MEX3A – RNA-binding protein MEX3A, Homo sapiens

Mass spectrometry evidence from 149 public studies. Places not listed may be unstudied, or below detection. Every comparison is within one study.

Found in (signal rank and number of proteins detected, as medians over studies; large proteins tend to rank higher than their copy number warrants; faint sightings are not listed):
  NT2-D1 cells [no. 310 of 4800 (1 study)]
  cortical plate [no. 1100 of 2600 (1 study)]
  hESC-derived organoids [no. 1900 of 7200 (1 study)]
  COR-L24 cells [no. 2100 of 8500 (1 study)]
  pluripotent stem cell-derived neurons [no. 1500 of 4100 (1 study)]
  medulloblastoma [no. 2100 of 7700 (2 studies, 2000 to 2300)]
  iPSC-derived neurons [no. 2100 of 6800 (4 studies, 1300 to 2900)]
  medulloblastoma tumor [no. 2300 of 8300 (1 study)]
  neuroblastoma cells [no. 1700 of 3800 (1 study)]
  SK-N-BE(2) cells (Homo sapiens with Human alphaherpesvirus 3) [no. 2100 of 5600 (1 study)]
  SK-N-BE(2) cells [no. 2300 of 6600 (2 studies, 2000 to 2600)]
  frontal lobe [no. 1500 of 3000 (1 study)]
  SH-SY5Y cells [no. 2600 of 7500 (12 studies, middle half 2400 to 2900)]
  MAST109 cells [no. 2800 of 8700 (1 study)]
  D283 Med cells [no. 3000 of 9600 (1 study)]
  ventricular zone [no. 1600 of 2600 (1 study)]
  SK-N-BE(2)-C cells [no. 2100 of 4700 (1 study)]
  induced neurons [no. 2700 of 7000 (4 studies, 1700 to 3000)]
  Mast97 cells [no. 3000 of 8700 (1 study)]
  iPSC-derived midbrain progenitor cells [no. 2700 of 6700 (1 study)]
  ovarian tumor [no. 2900 of 7300 (1 study)]
  neurons [no. 2500 of 5800 (1 study)]
  iPSC-derived cardiac cells [no. 2800 of 6800 (1 study)]
  NBL-S cells [no. 2100 of 3900 (1 study)]
  T-ALL cells [no. 2900 of 7500 (1 study)]
  double-positive cells [no. 2600 of 5800 (1 study)]
  neural stem cells [no. 3200 of 8400 (2 studies, 3200 to 3300)]
  iPSC-derived podocytes [no. 2100 of 3400 (1 study)]
  lentoid bodies [no. 3400 of 8700 (1 study)]
  midbrain organoids [no. 2400 of 4400 (2 studies, 1500 to 3300)]
  cerebral organoids [no. 2900 of 6500 (6 studies, 1700 to 3600)]
  embryonic stem cells [no. 3100 of 7200 (5 studies, 3000 to 3300)]
  induced pluripotent stem cells [no. 3200 of 7800 (11 studies, middle half 2600 to 3600)]
  BE(2)-C cells [no. 3200 of 7400 (1 study)]
  KCNR cells [no. 3500 of 8700 (1 study)]
  H9 embryonic stem cells [no. 2500 of 4600 (1 study)]
  neural progenitor cells [no. 3200 of 7300 (3 studies, 3100 to 3800)]
  iPSC-derived dopaminergic neurons [no. 3500 of 8800 (1 study)]
  iPSC-derived neuronal cells [no. 3300 of 7600 (1 study)]
  iPSC-derived macrophages [no. 2800 of 5300 (1 study)]
  embryoid bodies [no. 3300 of 7200 (1 study)]
  NLF cells [no. 2400 of 3600 (1 study)]
  telencephalic organoids [no. 3100 of 5900 (1 study)]
  cortical organoids [no. 2800 of 4900 (3 studies, 2300 to 3100)]
  foreskin fibroblasts [no. 3900 of 9000 (1 study)]
  iPSC-derived cardiomyocyte differentiation culture [no. 2700 of 4400 (1 study)]
  brain organoids (Homo sapiens with Oropouche virus) [no. 3000 of 5200 (1 study)]
  TIG-3 cells [no. 3500 of 6700 (1 study)]
  Huh7 cells (Homo sapiens with Severe acute respiratory syndrome coronavirus 2) [no. 3700 of 7600 (1 study)]
  iPSC-derived neural cells [no. 3900 of 8300 (1 study)]
  stem cell-derived islets [no. 3000 of 4700 (1 study)]
  Jurkat cells [no. 4000 of 7700 (1 study)]
  NCI-H660 cells [no. 4500 of 9500 (1 study)]
  iPSC-derived cardiomyocytes [no. 5000 of 11000 (1 study)]
  MEL202 R625G-DEG cells [no. 4200 of 7900 (1 study)]
  293T cells (Homo sapiens with Severe acute respiratory syndrome coronavirus 2) [no. 4200 of 7600 (1 study)]
  cancer cell lines [no. 4200 of 7300 (1 study)]
  293T cells [no. 4300 of 7600 (1 study)]
  pluripotent stem cells [no. 3700 of 5600 (1 study)]
  MD55A3 cells [no. 4300 of 7700 (1 study)]
  HAP1 cells [no. 4200 of 7300 (4 studies, 2200 to 4900)]
  K562 cells [no. 4400 of 7600 (2 studies, 4200 to 4500)]
  Huh7 cells (Homo sapiens with SARS coronavirus) [no. 4000 of 6500 (1 study)]
  Huh7 cells [no. 4700 of 8700 (4 studies, 3700 to 5900)]
  SW620 cells [no. 4200 of 6500 (1 study)]
  differentiated neural progenitor cells [no. 4000 of 5900 (1 study)]
  MCF-7 cells [no. 4600 of 7900 (2 studies, 4200 to 5100)]
  iPSC-derived myoblasts [no. 3900 of 5700 (1 study)]
  AML cells [no. 4300 of 6600 (1 study)]
  iPSC-derived endothelial cells [no. 4400 of 6700 (1 study)]
  GSC456 glioblastoma stem cells [no. 4600 of 7000 (1 study)]
  HEK293T cells [no. 4800 of 7600 (5 studies, 1500 to 6600)]
  HEK293 cells [no. 5200 of 8500 (6 studies, 3600 to 6300)]
  Merkel cell carcinoma xenograft tumor (Homo sapiens with Mus musculus) [no. 5900 of 11000 (1 study)]
  LNCaP cells [no. 5200 of 7800 (2 studies, 4500 to 5900)]
  MDA-MB-468 cells [no. 6400 of 11000 (1 study)]
  HCT116 cells [no. 6000 of 9000 (1 study)]
  A375 cells [no. 6000 of 9000 (1 study)]
  PC-3 cells [no. 6100 of 9000 (1 study)]
  1321N1 cells [no. 7200 of 11000 (1 study)]

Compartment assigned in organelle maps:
  nucleus [U2OS cells, NCI-H1975 cells]
  ribosome [U2OS cells, iNeurons]

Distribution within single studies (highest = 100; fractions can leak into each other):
  bone cancer cell lines 100, autonomic ganglia cancer cell lines 39, soft tissue cancer cell lines 31, endometrium cancer cell lines 29, down to kidney cancer cell lines 9
  HCC1187 cells 100, HCC1569 cells 43, BT-549 cells 35, LCC2 cells 30, down to SK-BR-3 cells 24
  HCC1599 cells 100, HCC2157 cells 75, BT-549 cells 44, SUM185PE cells 43, down to MDA-MB-231 cells 28
  embryoid bodies 100, induced pluripotent stem cells 56, foreskin fibroblasts 32
  RPMI-8402 cells 100, 697 cells 95, RCH-ACV cells 80, NALM-6 cells 64, down to COG-LL-394h cells 16
  COR-L24 cells 100, TT cells 3, KYSE-270 cells 1
  induced pluripotent stem cells 100, iPSC-derived endothelial cells 43, HUVEC 11

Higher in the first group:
  doxycycline-induced EWSR1-FLI1 knockdown vs untreated, in human A673 Ewing sarcoma cells with doxycycline-inducible EWSR1-FLI1 shRNA: 1.6× (n=3)
  embryoid bodies vs iPSCs, in embryoid bodies differentiated from human hi12 iPSCs vs human hi12 induced pluripotent stem cells: 1.8× (n=3)
  hypoxia (1% O2, 1 week) vs normoxia (21% O2), in human HEK293 wild-type cells: 2.2× (n=3)
  day 6 vs day 0 of neuronal differentiation, in H9 human embryonic stem cells differentiating into induced neurons by NGN2 induction: 1.4× (n=2)
  day 8 vs day 0 of neuronal differentiation, in H9 human embryonic stem cells differentiating into induced neurons by NGN2 induction: 1.4× (n=2)
  day 10 vs day 0 of neuronal differentiation, in H9 human embryonic stem cells differentiating into induced neurons by NGN2 induction: 1.5× (n=2)
  day 12 vs day 0 of neuronal differentiation, in H9 human embryonic stem cells differentiating into induced neurons by NGN2 induction: 1.5× (n=2)
  9 days of differentiation vs undifferentiated iPSCs, in human iPSC-derived NGN2-induced glial-free excitatory neurons (igNeurons) differentiated from iPSCs: 2× (n=3)
  iPSC 201B7 vs parental dermal fibroblasts, in human induced pluripotent stem cells 201B7 vs human dermal fibroblasts HDF1388 in culture: quantified only in iPSC (n=3)
  day 60 vs day 5 of maturation, wild type, in human iPSC-derived cardiomyocytes: 4.6× (n=3)
  day 7 of neuronal differentiation vs undifferentiated iPSCs, in human KOLF2.1J iPSCs differentiated into neurons in culture: 2.1× (n=5)
  day 10 of neuronal differentiation vs undifferentiated iPSCs, in human KOLF2.1J iPSCs differentiated into neurons in culture: 1.8× (n=5)
  day 14 of neuronal differentiation vs undifferentiated iPSCs, in human KOLF2.1J iPSCs differentiated into neurons in culture: 1.6× (n=5)
  day 5 vs day 3 of doxycycline-induced NGN3 differentiation, in human NGN3-inducible iPSC-derived neurons (NGN3m line) differentiated in culture: 1.7× (n=3)
  day 4 of differentiation vs day 0 iPSCs, in human Ff-I01 iPSCs differentiated into hepatocyte-like cells in 2D culture: 1.8× (n=2)
  day 15 of differentiation vs day 0, wild type, in human LUHMES cells differentiated towards neurons in culture: 2.4× (n=3)
  large cell neuroendocrine carcinoma vs adenocarcinoma, in early-stage non-small cell lung cancer tumours: 2.2× (n=10)
  TA shRNA knockdown vs wild type (10 days), in human MKL-1 Merkel cell carcinoma cells: 1.7× (n=3)
  triciribine (24 h) vs DMSO (24 h), in human P12-ICHIKAWA T-cell acute lymphoblastic leukemia cells: 1.3× (n=4)
  temozolomide for 3 days vs untreated, in human U251 glioblastoma cells under continuous temozolomide treatment: 1.7× (n=5)
  temozolomide for 6 days vs untreated, in human U251 glioblastoma cells under continuous temozolomide treatment: 1.7× (n=5)

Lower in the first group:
  CR-1-31-B (10 nM, 36 h) vs DMSO, in human A375 melanoma cells: 1.8× (n=4)
  BRAF-inhibitor-resistant A375R vs parental A375, both DMSO-treated, in BRAF-inhibitor-resistant human A375R melanoma cells selected with PLX4032 vs human A375 melanoma cells: 1.6× (n=4)
  prototypic OROV BeAn infection vs mock, in brain organoids derived from human induced pluripotent stem cells: 2× (n=3)
  novel reassortant OROV infection vs mock, in brain organoids derived from human induced pluripotent stem cells: 2× (n=3)
  20 µM E2 vs untreated, in human BT474 breast cancer cells: 2.3× (n=4)
  replicative senescent vs proliferative, in NP-40-insoluble fraction of human IMR90 lung fibroblasts: 2.3× (n=4)
  replicative senescent vs proliferative, both ATP-supplemented, in NP-40-insoluble fraction of human IMR90 lung fibroblasts: 2.4× (n=4)
  Inflachromene (5 days) vs untreated, in proliferative early-passage human IMR90 lung fibroblasts: 2.7× (n=3)
  serum starvation (0.01% FBS, 1 day) vs complete medium, in proliferative early-passage human IMR90 lung fibroblasts: 1.7× (n=3)
  replicative senescence vs proliferative cells, in human IMR90 lung fibroblasts: 2.2× (n=4)
  replicative senescence vs proliferative, in human IMR90 lung fibroblasts: 2.2× (n=4)
  replicative senescence vs proliferative, both treated with 8 uM Bortezomib for 4 h, in human IMR90 lung fibroblasts: 2.2× (n=4)
  induced hepatocytes vs iPSCs, both control, in induced hepatocytes differentiated from human iPSCs in culture vs human induced pluripotent stem cells: 3× (n=5)
  Ngn2-induced neurons (18 days) vs hiPSCs, in human hiPSC-derived Ngn2-induced neurons vs human hiPSCs: 1.7× (n=2)
  day 2 vs day 0 of neuronal differentiation, in H9 human embryonic stem cells differentiating into induced neurons by NGN2 induction: 1.4× (n=2)
  iPSC-derived endothelial cells (day 21) vs undifferentiated iPSCs, in human iPSC-derived endothelial cells vs human induced pluripotent stem cells: 2.3× (n=3)
  day 17 of differentiation vs day 0, in human induced pluripotent stem cells differentiated into keratinocytes in culture: 3.5× (n=5)
  day 13 of differentiation vs day 0 iPSCs, in human Ff-I01 iPSCs differentiated into hepatocyte-like cells in 2D culture: 1.5× (n=3)
  day 17 of differentiation vs day 0 iPSCs, in human Ff-I01 iPSCs differentiated into hepatocyte-like cells in 2D culture: 3.4× (n=2)
  day 21 of differentiation vs day 0 iPSCs, in human Ff-I01 iPSCs differentiated into hepatocyte-like cells in 2D culture: 3.7× (n=3)
  10 nM R1881 vs ethanol vehicle, in human LNCaP cells grown in charcoal-stripped serum medium: 1.8× (n=3)
  tamoxifen-resistant (TAMR) vs parental, both serum-starved and unstimulated, in human MCF7 breast cancer cells: quantified only in parental 0 min (n=3)
  long-term estrogen-deprived (LTED) cells in their own estrogen-free medium vs parental cells in normal medium, in human MCF7 breast cancer cells: quantified only in parental (n=3)
  long-term estrogen deprivation vs parental regular medium, in human MCF7 breast cancer cells: 4× (n=3)
  RMC-7977 (168 h) vs DMSO, in human PANC-1 pancreatic cancer cells: 2.2× (n=3)
  day 59 duct-like organoids vs day 13 pancreatic progenitors, in pancreatic cells differentiated in vitro from human embryonic stem cell line HUES8: 2.1× (n=3)
  FT671 vs DMSO, undifferentiated, in human SH-SY5Y neuroblastoma cells: 1.5× (n=3)
  1 nM R1881 for 28 h vs DMSO, in human VCaP prostate cancer cells after 2 days in hormone-deprived medium: 1.5× (n=3)
  etoposide-resistant WERI-ETOR vs parental WERI-RB1, in human WERI-RB1 retinoblastoma cells: 3.9× (n=5)

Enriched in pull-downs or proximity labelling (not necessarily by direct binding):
  BirA-ADAR1 p150 vs BirA-GFP, untreated, in BioID proximity-labeling pull-downs from human Flp-In T-REx 293 cells: quantified only in p150 untreated (n=3)
  BirA-ADAR1 p150 vs BirA-GFP, both interferon alpha 2a treated, in BioID proximity-labeling pull-downs from human Flp-In T-REx 293 cells: quantified only in p150 IFN (n=3)
  BirA-ADAR1 p150 vs BirA-GFP, both poly(I:C) treated, in BioID proximity-labeling pull-downs from human Flp-In T-REx 293 cells: quantified only in p150 poly(I:C) (n=3)
  BirA-ADAR1 p150 EAA mutant vs BirA-GFP, both interferon alpha 2a treated, in BioID proximity-labeling pull-downs from human Flp-In T-REx 293 cells: quantified only in p150 EAA IFN (n=3)
  BirA-ADAR1 p150 EAA mutant vs BirA-GFP, both poly(I:C) treated, in BioID proximity-labeling pull-downs from human Flp-In T-REx 293 cells: quantified only in p150 EAA poly(I:C) (n=3)
  RNA1.2 sense probe vs antisense probe, in lncRNA RAP-MS pull-downs from human foreskin fibroblasts lytically infected with HCMV Toledo: quantified only in RNA1.2 sense (n=2)
  RNA4.9 sense probe vs antisense probe, in lncRNA RAP-MS pull-downs from human foreskin fibroblasts lytically infected with HCMV Toledo: quantified only in RNA4.9 sense (n=2)
  wild-type TTP-APEX2 pull-down vs GFP-APEX2 pull-down, in streptavidin pull-downs of APEX2-labelled proteins from human HEK293 cells expressing APEX2-fused constructs: 4.2× (n=3)
  organic solvent extraction followed by Ti4+-IMAC capture vs total cell lysate, in human 293T cells: quantified only in Ti4+-IMAC capture (n=3)
  GFP-TRIB3 pull-down vs GFP alone, in anti-GFP pull-downs from human HEK293T cells transiently expressing GFP-fusion proteins: quantified only in TRIB3 WT (n=3)
  GFP-TRIB3 N-terminal deletion pull-down vs GFP alone, in anti-GFP pull-downs from human HEK293T cells transiently expressing GFP-fusion proteins: quantified only in TRIB3 dN (n=3)
  GFP-TRIB3 C-terminal deletion pull-down vs GFP alone, in anti-GFP pull-downs from human HEK293T cells transiently expressing GFP-fusion proteins: quantified only in TRIB3 dC (n=3)
  wild-type TTP-APEX2 pull-down vs GFP-APEX2 control, in streptavidin pull-downs of APEX2-labelled proteins from doxycycline-induced human HEK293T cells expressing APEX2 fusion constructs: 12× (n=3)
  wild-type FUS-eGFP pull-down vs untargeted control pull-down, in anti-GFP pull-downs from human iPSC-derived neurons: quantified only in FUS WT (n=3)
  P525L FUS-eGFP pull-down vs untargeted control pull-down, in anti-GFP pull-downs from human iPSC-derived neurons: quantified only in FUS P525L (n=3)
  G3BP1-APEX vs NES-APEX pull-down, both with DMSO and arsenate stress, in streptavidin pull-downs of APEX-biotinylated proteins from tetracycline-induced human U2OS cells under sodium arsenate stress: 2.4× (n=3)
  G3BP1-APEX vs NES-APEX pull-down, both with QUMA-1 and arsenate stress, in streptavidin pull-downs of APEX-biotinylated proteins from tetracycline-induced human U2OS cells under sodium arsenate stress: 2.8× (n=4)

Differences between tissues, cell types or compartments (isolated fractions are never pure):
  foreskin fibroblasts vs HS980 embryonic stem cells, in Homo sapiens: 1.6× lower (n=3)
  HUVECs vs iPSCs, in Homo sapiens: 9.1× lower (n=3)
  neurites vs somata, wild-type ZNF804A, in Homo sapiens iPSC-derived cortical neurons: 1.9× lower (n=5)
  nucleus vs cytosol, in human neural stem cells: 1.7× higher (n=4)
  hSYN1::dTomato+ neurons vs SOX2::EGFP+ progenitors at day 40, in Homo sapiens: 1.3× higher (n=3)
  hSYN1::dTomato+ neurons vs SOX2::EGFP+ progenitors at day 60, in Homo sapiens: 1.5× higher (n=3)
  hSYN1::dTomato+ neurons vs SOX2::EGFP+ progenitors at day 90, in Homo sapiens: 1.5× higher (n=3)
  hSYN1::dTomato+ neurons vs SOX2::EGFP+ progenitors at day 120, in Homo sapiens: 1.4× higher (n=3)

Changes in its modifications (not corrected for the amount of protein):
  K114 acetylation (A1L020): MS-275 (3 µM, 24 h) vs untreated, in human HAP1 cells: 1.3× lower (n=3)
  K114 acetylation (A1L020): HDAC3 knockout with catalytically inactive HDAC3 vs wild type, in human HAP1 cells: 2.1× higher (n=3)
  S308 phosphorylation (A1L020): hypoxia and glucose deprivation vs normoxia and glucose-replete, in human 5637 bladder cancer cells: 2.5× lower (n=3)
  S338 phosphorylation (A1L020): 10% serum (10 min) vs untreated, in human BT-474 cells: 2.2× lower (n=4)
  S338 phosphorylation (A1L020): 10% serum (10 min) vs untreated, in human ML-1 cells: 1.6× higher (n=4)
  S428 phosphorylation (A1L020): 4 days vs 0 min of differentiation, in human pluripotent stem cells differentiating into cerebral organoids: 1.4× higher (n=4)
  S428 phosphorylation (A1L020): 8 days vs 0 min of differentiation, in human pluripotent stem cells differentiating into cerebral organoids: 1.4× higher (n=4)
  S428 phosphorylation (A1L020): LB-100 (4 µM, 12 h) vs untreated, in human SW-480 colorectal adenocarcinoma cells: 1.7× higher (n=4)
  S462 phosphorylation (A1L020): 8 days vs 0 min of differentiation, in human pluripotent stem cells differentiating into cerebral organoids: 1.3× higher (n=4)